## CARMIL2 (Capping protein, Arp2/3 and myosin-I linker protein 2) in Homo sapiens

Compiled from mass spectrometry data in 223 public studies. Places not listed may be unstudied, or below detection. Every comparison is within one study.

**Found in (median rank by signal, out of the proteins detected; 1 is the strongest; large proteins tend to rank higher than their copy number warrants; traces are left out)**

COR-L24 cells	#1000 of 8500 (1 study)
RC-K8 cells	#1100 of 7800 (1 study)
colon cancer cells	#960 of 6100 (1 study)
motor cortex	#730 of 3000 (1 study)
JJN-3 cells	#1200 of 8400 (1 study)
CA1 region of hippocampus	#980 of 5300 (1 study)
OCI-Ly1 cells	#1300 of 7900 (1 study)
hippocampus	#1100 of 4100 (4 studies, 770 to 1600)
perirhinal cortex	#1200 of 4900 (1 study)
entorhinal cortex	#1300 of 4800 (1 study)
premotor cortex	#1200 of 3700 (1 study)
regulatory T cells	#1100 of 3100 (1 study)
CD4+ T cells	#1800 of 7700 (3 studies, 1800 to 3100)
substantia nigra	#1500 of 5000 (2 studies, 1300 to 1800)
induced regulatory T cells	#1300 of 3500 (1 study)
conventional CD4+ T cells	#1200 of 3000 (1 study)
white matter	#1600 of 4700 (2 studies, 1500 to 1600)
CD4+CCR6+ T cells	#1700 of 5000 (1 study)
memory T cells	#1800 of 5500 (1 study)
ventricular zone	#1200 of 2600 (1 study)
MOLT-4 cells	#1800 of 5600 (2 studies, 1600 to 2100)
cerebral cortex	#1800 of 5500 (5 studies, 1100 to 3800)
naive T cells	#1800 of 5400 (1 study)
prefrontal cortex	#1800 of 5100 (2 studies, 810 to 2800)
brain	#1700 of 4300 (4 studies, 990 to 3100)
high-grade glioma	#1800 of 4600 (1 study)
activated CD4+ T cells	#1600 of 3400 (1 study)
HEK293 Flp-In cells	#2600 of 8400 (1 study)
MM.1S cells	#2300 of 6800 (5 studies, 2000 to 3400)
KG-1 cells	#2200 of 6000 (1 study)
CD8+ CAR-T cells	#2300 of 6400 (1 study)
CD3+ T cells	#1600 of 3100 (1 study)
T-ALL cells	#2700 of 7500 (1 study)
cerebellum	#1800 of 3300 (2 studies, 1500 to 2200)
TT cells	#2900 of 8100 (1 study)
RS4;11 cells	#2500 of 5800 (1 study)
Ramos cells	#2700 of 6700 (2 studies)
temporal lobe	#2000 of 3800 (1 study)
T cells	#2200 of 4400 (5 studies, 640 to 3400)
frontal cortex	#2100 of 3900 (4 studies, 660 to 2900)
T2 cells	#2300 of 4700 (1 study)
Jurkat cells	#2900 of 7100 (10 studies, middle half 2100 to 3400)
HMy2.C1R cells	#3000 of 7700 (1 study)
RPMI-8226 cells	#2700 of 6200 (2 studies, 2500 to 2800)
CD34+ hematopoietic stem/progenitor cells	#2900 of 7000 (1 study)
NB1 cells	#3200 of 8300 (2 studies, 2100 to 4400)
hippocampal graft (Homo sapiens with Mus musculus)	#3100 of 7600 (1 study)
KBM-7 cells	#3100 of 7500 (1 study)
Burkitt lymphoma tumor	#2600 of 4900 (1 study)
dorsolateral prefrontal cortex	#2000 of 2800 (1 study)
BE(2)-C cells	#2700 of 5400 (2 studies, 1800 to 3700)
KG-1a cells	#2900 of 6000 (1 study)
iPSC-derived cortical neurons	#2500 of 4600 (1 study)
parietal cortex	#2300 of 3700 (1 study)
soleus muscle	#2900 of 5800 (1 study)
iPSC-derived neurons	#3400 of 7500 (2 studies, 2800 to 4000)
CCRF-CEM cells	#2400 of 3600 (1 study)
U2OS cells	#3500 of 7600 (5 studies, 2800 to 6800)
transplanted colon organoids	#3300 of 6700 (1 study)
LP-1 cells	#3700 of 8100 (1 study)
chronic lymphocytic leukemia cells	#2600 of 3800 (3 studies, 2000 to 2600)
U-87 MG cells	#3600 of 7400 (1 study)
LOUCY cells	#2600 of 3600 (1 study)
cerebral organoids	#3300 of 6100 (1 study)
JeKo-1 cells	#3200 of 5500 (1 study)
SW480 cells	#3700 of 7400 (4 studies, 2500 to 5400)
peripheral blood mononuclear cells	#3400 of 6100 (4 studies, 1500 to 4500)
SK-N-BE(2)-C cells	#3000 of 4700 (1 study)
AMO-1 cells	#3200 of 5300 (1 study)
TEX cells	#3600 of 6800 (1 study)
HCT116 cells	#3600 of 6700 (13 studies, middle half 3500 to 4500)
skin fibroblasts	#3600 of 6400 (2 studies, 2500 to 4700)
Ewing sarcoma cells	#3800 of 7300 (1 study)
induced pluripotent stem cells	#4000 of 8000 (5 studies, 1700 to 5900)
colon organoids	#3900 of 7500 (1 study)
melanoma	#3900 of 7300 (1 study)
colon goblet cells	#3700 of 6800 (1 study)
KYSE-270 cells	#4200 of 8300 (1 study)
temporal cortex	#3400 of 5300 (1 study)
HEK293 cells	#4300 of 8500 (4 studies, 3200 to 7000)
SUM159PT cells	#3900 of 6800 (2 studies, 3200 to 4500)
BLM cells	#4200 of 7700 (1 study)
A375 cells	#4100 of 7400 (2 studies, 3800 to 4500)
HEK293T cells	#4100 of 7200 (9 studies, middle half 2900 to 4400)
mobilized peripheral blood CD34+ cells	#4400 of 8300 (1 study)
MCF7 cells	#4300 of 7800 (3 studies, 2700 to 5600)
tonsil	#3400 of 5000 (1 study)
SK-N-BE(2) cells (Homo sapiens with Human alphaherpesvirus 3)	#3700 of 5600 (1 study)
SU.86.86 cells	#4400 of 7900 (1 study)
induced neurons	#4600 of 8700 (2 studies, 4100 to 5200)
SK-N-BE(2) cells	#4000 of 6600 (2 studies, 3800 to 4300)
SD-1 cells	#3800 of 5700 (1 study)
Merkel cell carcinoma xenograft tumor (Homo sapiens with Mus musculus)	#5200 of 11000 (1 study)
Flp-In T-REx 293 cells	#4600 of 8300 (1 study)
22Rv1 cells	#3900 of 6000 (3 studies, 2400 to 4000)
HAP1 cells	#4400 of 7700 (2 studies, 3500 to 5300)
SH-SY5Y cells	#4400 of 7500 (5 studies, 1700 to 5200)
KM12C cells	#4200 of 6800 (1 study)
embryonic stem cells	#4900 of 8900 (1 study)
NB4 cells	#4000 of 6000 (1 study)
LPS141 cells	#4200 of 6600 (1 study)
Huh7 cells	#4800 of 8500 (4 studies, 2600 to 7100)
Kasumi-1 cells	#4100 of 5900 (1 study)
cultured cancer cells	#4900 of 8300 (1 study)
lymphoma cell lines	#5100 of 9100 (1 study)
SW620 cells	#4400 of 6800 (3 studies, 3300 to 4700)
embryoid bodies	#4600 of 7200 (1 study)
VCaP cells	#4600 of 7100 (1 study)
MIA PaCa-2 cells	#4300 of 6100 (1 study)
KM12SM cells	#4500 of 6700 (1 study)
NCI-H929 cells	#5200 of 8500 (1 study)
Flp-In 293 cells	#5000 of 7700 (1 study)
hESC-derived organoids	#4900 of 7200 (1 study)
NCI-H2030 cells	#5100 of 7900 (1 study)
pancreatic islets	#4800 of 6900 (1 study)
leukemic stem/progenitor cells	#5200 of 7800 (1 study)
foreskin fibroblasts	#5000 of 7200 (1 study)
HT-1080 cells	#5500 of 8900 (1 study)
HT-29 cells	#5100 of 7500 (1 study)
trophectoderm-like cells	#5800 of 8600 (1 study)
KCNR cells	#5900 of 8700 (1 study)
T-REx-293 cells	#6100 of 8900 (1 study)
MDA-MB-231 cells	#6300 of 9400 (1 study)
iPSC-derived cardiomyocytes	#7300 of 11000 (1 study)

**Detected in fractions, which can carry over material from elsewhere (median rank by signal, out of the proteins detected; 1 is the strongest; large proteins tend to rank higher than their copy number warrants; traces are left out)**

hippocampus, extracellular vesicles	#100 of 870 (1 study)
hippocampus, lysis buffer extract	#560 of 4300 (1 study)
iPSC-derived motor neurons, synaptosomes	#570 of 3300 (1 study)
hippocampus, RIPA buffer extract	#880 of 4200 (1 study)
Jurkat cells, extracellular vesicles	#1100 of 4600 (1 study)
RPMI 8226 cells, cell surface	#980 of 3400 (1 study)

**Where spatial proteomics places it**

nucleus (UniProt gives cytoplasm and cytoskeleton)	U2OS cells, Flp-In 293 cells
cytosol	NCI-H2009 cells

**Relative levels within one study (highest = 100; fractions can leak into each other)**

pleura cancer cell lines 100, haematopoietic and lymphoid cancer cell lines 85, prostate cancer cell lines 51, soft tissue cancer cell lines 28, down to thyroid cancer cells 11
SUM149PT cells 100, HCC1143 cells 83, HCC38 cells 69, BT-20 cells 67, down to HCC1419 cells 36
HCC1937 cells 100, BT-549 cells 91, SUM185PE cells 54, HCC1599 cells 42, down to HCC2157 cells 35
KG-1 cells 100, RS4;11 cells 76, KG-1a cells 61, SD-1 cells 31, down to HEL92.1.7 cells 3
SK-MEL-3 cells 100, SK-MEL-1 cells 75, SH-4 cells 74, RPMI-7951 cells 70, down to A375 cells 36
COR-L24 cells 100, TT cells 26, KYSE-270 cells 11, SU.86.86 cells 9
Jurkat cells 100, HEK293T cells 76, SK-N-AS cells 40, CAL-33 cells 36
HCT116 cells 100, U2OS cells 56, HEK293T cells 44, RPE1 cells 9
Jurkat cells 100, BLM cells 48, SK-MEL-2 cells 43, MCF7 cells 40, down to SK-MEL-147 cells 4

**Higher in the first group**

differentiated epithelial cells of human colon organoids grown in vitro vs stem cells of human colon organoids grown in vitro; differentiated cells vs stem cells: 1.6× (n=3)
10-week cortical organoids differentiated from human induced pluripotent stem cells vs human induced pluripotent stem cells (UCLiOO017-A-1 line); cortical organoids (IDMA medium) vs undifferentiated iPSCs: 2× (n=3)
human HCC827 lung adenocarcinoma cells; gefitinib-resistant HCC827/GR vs parental HCC827: quantified only in GR resistant (n=3)
human HEK293 Flp-In T-REx cells with tetracycline-induced KRAS-APEX2 fusion; KRAS G12D vs wild-type KRAS expression: 1.7× (n=3)
human HEK293 wild-type cells; hypoxia (1% O2, 1 week) vs normoxia (21% O2): 2.8× (n=3)
human HEK cells with inducible His-tagged SPG7; doxycycline-induced SPG7 E409Q vs uninduced (DMSO): 1.8× (n=5)
human hiPSC-derived Ngn2-induced neurons vs human hiPSCs; Ngn2-induced neurons (18 days) vs hiPSCs: 10× (n=2)
human iPSC-derived cells carrying doxycycline-inducible NGN2, cultured feeder-free; day 7 of neuronal induction vs undifferentiated iPSCs: 1.7× (n=3)
human iPSC-derived cells carrying doxycycline-inducible NGN2, cultured feeder-free; day 14 of neuronal induction vs undifferentiated iPSCs: 3.4× (n=3)
human induced pluripotent stem cells 201B7 vs human dermal fibroblasts HDF1388 in culture; iPSC 201B7 vs parental dermal fibroblasts: quantified only in iPSC (n=3)
human KOLF2.1J iPSCs differentiated into neurons in culture; day 21 of neuronal differentiation vs undifferentiated iPSCs: 1.7× (n=5)
human KOLF2.1J iPSCs differentiated into neurons in culture; day 28 of neuronal differentiation vs undifferentiated iPSCs: 2.1× (n=5)
human Ff-I01 iPSCs differentiated into hepatocyte-like cells in 2D culture; day 4 of differentiation vs day 0 iPSCs: 2.2× (n=2)
human JMSU1 bladder cancer cells; erdafitinib-resistant vs parental: 2.2× (n=3)
human MCF7 breast cancer cells; tamoxifen-resistant (TAMR) vs parental, both serum-starved and unstimulated: quantified only in TAMR 0 min (n=3)
human MKL-1 Merkel cell carcinoma cells; TA shRNA knockdown vs wild type (10 days): 1.7× (n=3)
human SW620 colorectal adenocarcinoma cells vs human SW480 colorectal adenocarcinoma cells; SW620 vs SW480 cells: 1.7× (n=3)
human U251 glioblastoma cells under continuous temozolomide treatment; temozolomide for 3 days vs untreated: 3.4× (n=5)
human U251 glioblastoma cells under continuous temozolomide treatment; temozolomide for 6 days vs untreated: 3.5× (n=5)
human U251 glioblastoma cells under continuous temozolomide treatment; temozolomide for 10 days vs untreated: 2.5× (n=5)
human U251 glioblastoma cells under continuous temozolomide treatment; temozolomide for 13 days vs untreated: 2× (n=5)
human VL-17A cells (HepG2 derivative overexpressing alcohol dehydrogenase and CYP2E1); 100 mM ethanol for 48 h vs untreated: 1.8× (n=5)

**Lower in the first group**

BRAF-inhibitor-resistant human A375R melanoma cells selected with PLX4032 vs human A375 melanoma cells; BRAF-inhibitor-resistant A375R vs parental A375, both DMSO-treated: quantified only in A375 DMSO (n=4)
human A549 cells; influenza A virus infection (18 h) vs mock: 2.3× (n=3)
primary B cells isolated from human peripheral blood and cultured; EBV infection (4 days) vs uninfected: 1.5× (n=3)
primary B cells isolated from human peripheral blood and cultured; EBV infection (7 days) vs uninfected: 1.5× (n=3)
primary B cells isolated from human peripheral blood and cultured; EBV infection (14 days) vs uninfected: 1.6× (n=3)
primary B cells isolated from human peripheral blood and cultured; EBV infection (28 days) vs uninfected: 1.8× (n=3)
embryoid bodies differentiated from human hi12 iPSCs vs human hi12 induced pluripotent stem cells; embryoid bodies vs iPSCs: 1.6× (n=3)
laser-microdissected epithelial cells from human fallopian tube lesions and high-grade serous carcinoma; invasive carcinoma vs FOXJ1-negative epithelium: 1.8× (n=6)
human Flp-In T-REx HEK293 cells inducibly expressing V5-FLAG-tagged GCase or empty vector; E326K GCase overexpression vs empty vector: 1.6× (n=2)
human HEK293 cells; MFN2-FLAG re-expression vs MFN2 knockout: 1.9× (n=5)
human HEK293 cells; COX6B1 knockout vs wild type: 2.2× (n=3)
human HEK293 cells; ATP5F1B knockout vs wild type: 1.8× (n=3)
human HEK293T cells; chronic heat stress 39 °C for 1 day vs 37 °C, wild type: 1.7× (n=3)
human HEK293T cells; chronic heat stress 39 °C for 4 days vs 37 °C, wild type: 2.3× (n=3)
human HEK293T cells; chronic heat stress 39 °C for 4 days vs 37 °C, Hsp90α knockout: 2.4× (n=3)
human HEK293T cells; chronic heat stress 39 °C for 4 days vs 37 °C, Hsp90β knockout: 1.9× (n=3)
human HEK293T cells; MLN4924 vs DMSO in complete medium: 2× (n=4)
human HEK293T cells; MG132 vs DMSO in cysteine-free medium: 1.6× (n=4)
human HEK293T cells; MLN4924 vs DMSO in cysteine-free medium: 1.8× (n=4)
human HepG2 cells; JMJD5 knockout vs wild type: 1.6× (n=3)
proliferative early-passage human IMR90 lung fibroblasts; Inflachromene (5 days) vs untreated: 2.1× (n=3)
proliferative early-passage human IMR90 lung fibroblasts; serum starvation (0.01% FBS, 1 day) vs complete medium: 1.9× (n=3)
human IMR90 lung fibroblasts; replicative senescence vs proliferative cells: quantified only in Proliferative (n=4)
human IMR90 lung fibroblasts; replicative senescence vs proliferative: 2× (n=4)
human IMR90 lung fibroblasts; replicative senescence vs proliferative, both treated with 8 uM Bortezomib for 4 h: 2.2× (n=4)
induced hepatocytes differentiated from human iPSCs in culture vs human induced pluripotent stem cells; induced hepatocytes vs iPSCs, both control: quantified only in iPSC control (n=5)
H9 human embryonic stem cells differentiating into induced neurons by NGN2 induction; day 2 vs day 0 of neuronal differentiation: 2× (n=2)
H9 human embryonic stem cells differentiating into induced neurons by NGN2 induction; day 4 vs day 0 of neuronal differentiation: 4.9× (n=2)
H9 human embryonic stem cells differentiating into induced neurons by NGN2 induction; day 6 vs day 0 of neuronal differentiation: 6.3× (n=2)
H9 human embryonic stem cells differentiating into induced neurons by NGN2 induction; day 8 vs day 0 of neuronal differentiation: 6.4× (n=2); this study has 2 more such comparisons
human KOLF2.1J iPSCs differentiated into neurons in culture; day 3 of neuronal differentiation vs undifferentiated iPSCs: 5.6× (n=5)
human KOLF2.1J iPSCs differentiated into neurons in culture; day 7 of neuronal differentiation vs undifferentiated iPSCs: 3.6× (n=5)
human iPSC-derived (KOLF2.1J) neurons differentiated for 21 days; HSV-1 (MOI 0.1, 5 days) vs mock infection: 2× (n=3)
human iPSC-derived (KOLF2.1J) neurons differentiated for 21 days; HSV-1 (MOI 1, 5 days) vs mock infection: 2.2× (n=3)
human Ff-I01 iPSCs differentiated into hepatocyte-like cells in 2D culture; day 11 of differentiation vs day 0 iPSCs: 2.3× (n=3)
human Ff-I01 iPSCs differentiated into hepatocyte-like cells in 2D culture; day 13 of differentiation vs day 0 iPSCs: 2.7× (n=3)
human Ff-I01 iPSCs differentiated into hepatocyte-like cells in 2D culture; day 21 of differentiation vs day 0 iPSCs: 3.3× (n=3)
human MCF7 breast cancer cells; STARD7 shRNA knockdown vs control shRNA: quantified only in control (n=3)
human MEL202 uveal melanoma cells with SF3B1 R625G mutation; talazoparib (50 nM, 48 h) vs DMSO: 1.5× (n=3)
human SH-SY5Y neuroblastoma cells; differentiated vs undifferentiated, wild type: 1.6× (n=3)
human naive pluripotent stem cells differentiated in 2D culture toward trophectoderm; 2% DMSO vs N2B27 medium without DMSO: 1.7×

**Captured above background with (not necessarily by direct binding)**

PhastID proximity-labeling streptavidin pull-downs from human A549 cells; wild-type KRAS PhastID pull-down vs no-bait control: 180× (n=3)
PhastID proximity-labeling streptavidin pull-downs from human A549 cells; KRAS G12C PhastID pull-down vs no-bait control: 170× (n=3)
PhastID proximity-labeling streptavidin pull-downs from human A549 cells; KRAS G12D PhastID pull-down vs no-bait control: 120× (n=3)
PhastID proximity-labeling streptavidin pull-downs from human A549 cells; KRAS G12V PhastID pull-down vs no-bait control: 25× (n=3)
streptavidin pull-downs of biotinylated proteins from human Flp-In T-REx 293 cells expressing FLAG-TurboID constructs; FLAG-TurboID-UPF1 vs FLAG-TurboID alone, in SMG7 knockout cells: quantified only in UPF1 SMG7 KO (n=3)
immunoprecipitates from human JJN3 myeloma cells; anti-DCAF1 pull-down vs IgG pull-down, VPR08 (150)-treated cells: 2.6× (n=3)
anti-MFN2 immunoprecipitations from human MShef11 embryonic stem cells vs anti-IgG control immunoprecipitations from human MShef11 embryonic stem cells; MFN2 pull-down vs IgG control pull-down, in wild-type cells: quantified only in WT MFN2 IP (n=3)
streptavidin pull-downs from human NB4 promyelocytic leukemia cells differentiated with ATRA for 7 days; BirA-KINDLIN3 vs wild type, both with biotin: quantified only in BirA-KINDLIN3 + biotin (n=3)
pull-downs from human primary CD4+ T cells differentiated in culture into Th17 cells; anti-phospho-STAT3 (Y705) pull-down vs IgG control pull-down, scrambled siRNA: quantified only in Scrambled pSTAT3 (n=4)

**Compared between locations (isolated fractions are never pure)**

extracellular vesicles isolated by density gradient from postmortem brain tissue of individuals with Alzheimer's disease; density fraction 4 (endo-lysosomal-enriched EVs) vs fraction 1 (plasma membrane-enriched EVs): 2.7× lower (n=8)
Homo sapiens CD4+ T cells; nucleus vs cytosol, resting cells: 1.9× lower (n=3)
Homo sapiens CD4+ T cells; membrane/organelle fraction vs cytosol, resting cells: 1.7× lower (n=3)
Homo sapiens; fibroblasts vs iPSCs: 1.9× lower (n=3)
extracellular vesicles from conditioned medium of human Jurkat cells; 100,000 g pellet vs 10,000 g pellet: 1.8× higher (n=3)
laser-microdissected formalin-fixed post-mortem human brain tissue; white matter vs cortex in control brain: 1.8× lower (n=3)

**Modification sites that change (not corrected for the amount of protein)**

S1120 phosphorylation (Q6F5E8): human pluripotent stem cells differentiating into cerebral organoids; 1 day vs 0 min of differentiation: 1.4× lower (n=4)
S1120 phosphorylation (Q6F5E8): human pluripotent stem cells differentiating into cerebral organoids; 4 days vs 0 min of differentiation: 3× lower (n=4)
S1120 phosphorylation (Q6F5E8): human pluripotent stem cells differentiating into cerebral organoids; 8 days vs 0 min of differentiation: 4.2× lower (n=4)
S1120 phosphorylation (Q6F5E8): human SW-480 colorectal adenocarcinoma cells; LB-100 (4 µM, 12 h) vs untreated: 2.2× higher (n=4)
S1157 phosphorylation (Q6F5E8): human SU-DHL-4 cells; additional 10% serum (10 min) vs untreated: 7.2× higher (n=4)
S1176 phosphorylation (Q6F5E8): human ML-1 cells; 10% serum (10 min) vs untreated: 2.3× lower (n=4)
S1246 phosphorylation (Q6F5E8): human BT-474 cells; 10% serum (10 min) vs untreated: 5.9× lower (n=4)
S1246 phosphorylation (Q6F5E8): human JMSU1 bladder cancer cells; erdafitinib-resistant vs parental: 3.6× higher (n=3)
S1246 phosphorylation (Q6F5E8): human MCF7 breast cancer cells; tamoxifen-resistant (TAMR) vs parental, both serum-starved and unstimulated: 7.9× higher (n=3)
S1246 phosphorylation (Q6F5E8): human ML-1 cells; 10% serum (10 min) vs untreated: 10× lower (n=4)
S1246 phosphorylation (Q6F5E8): human PANC-1 pancreatic carcinoma cells; vvDD-IL2 vaccinia virus infection vs mock: 1.4× lower (n=4)
S1246 phosphorylation (Q6F5E8): human pluripotent stem cells differentiating into cerebral organoids; 4 days vs 0 min of differentiation: 1.5× lower (n=4)
S1246 phosphorylation (Q6F5E8): human pluripotent stem cells differentiating into cerebral organoids; 8 days vs 0 min of differentiation: 1.8× lower (n=4)
S1268 phosphorylation (Q6F5E8): human HepG2 cells; 10% serum (10 min) vs untreated: 5.2× higher (n=4)
S1268 phosphorylation (Q6F5E8): human Jurkat T cells; activation for 6 h vs unstimulated: 3.1× lower (n=3)
S1268 phosphorylation (Q6F5E8): human ML-1 cells; 10% serum (10 min) vs untreated: 2.4× higher (n=4)
S1315 phosphorylation (Q6F5E8): human ML-1 cells; 10% serum (10 min) vs untreated: 1.9× lower (n=4)
S1355 phosphorylation (Q6F5E8): human BL-2 Burkitt lymphoma cells; 30 min anti-IgM stimulation vs unstimulated, both with DMSO solvent: 1.5× higher (n=2)
S1362 phosphorylation (Q6F5E8): human HCT116 cells; Salmonella infection (30 min) vs uninfected: 2.6× higher (n=3)
S1362 phosphorylation (Q6F5E8): human HCT116 cells; Salmonella infection (2 h) vs uninfected: 1.9× higher (n=3)
S1381 phosphorylation (Q6F5E8): human Jurkat T cells; activation for 6 h vs unstimulated: 3.7× higher (n=3)
S1381 phosphorylation (Q6F5E8): human MCF7 breast cancer cells; tamoxifen-resistant (TAMR) vs parental, both serum-starved and unstimulated: 4.1× higher (n=3)
S1381 phosphorylation (Q6F5E8): human pluripotent stem cells differentiating into cerebral organoids; 4 days vs 0 min of differentiation: 2.7× lower (n=4)
S1381 phosphorylation (Q6F5E8): human pluripotent stem cells differentiating into cerebral organoids; 8 days vs 0 min of differentiation: 3.6× lower (n=4)
S1423 phosphorylation (Q6F5E8): human 59M ovarian cancer cells; CT45 siRNA vs control siRNA, untreated: 1.9× lower (n=4)
S1423 phosphorylation (Q6F5E8): human OVCAR5 ovarian cancer cells; cisplatin for 24 h vs untreated, V5-CT45 cells: quantified only in CT45 cisplatin 24h (n=4)
S1423 phosphorylation (Q6F5E8): human pluripotent stem cells differentiating into cerebral organoids; 4 days vs 0 min of differentiation: 1.5× lower (n=4)
S1423 phosphorylation (Q6F5E8): human pluripotent stem cells differentiating into cerebral organoids; 8 days vs 0 min of differentiation: 1.9× lower (n=4)
S993 phosphorylation (Q6F5E8): human pluripotent stem cells differentiating into cerebral organoids; 8 days vs 0 min of differentiation: 1.4× lower (n=4)
T1203 phosphorylation (Q6F5E8): human BT-474 cells; 10% serum (10 min) vs untreated: 10× lower (n=4)
T1203 phosphorylation (Q6F5E8): human cardiac myocytes (HCM) in culture; 10% serum (10 min) vs untreated: 2.2× lower (n=4)
T1203 phosphorylation (Q6F5E8): human ML-1 cells; 10% serum (10 min) vs untreated: 25× lower (n=4)
T1404 phosphorylation (Q6F5E8): human ML-1 cells; 10% serum (10 min) vs untreated: 5.2× lower (n=4)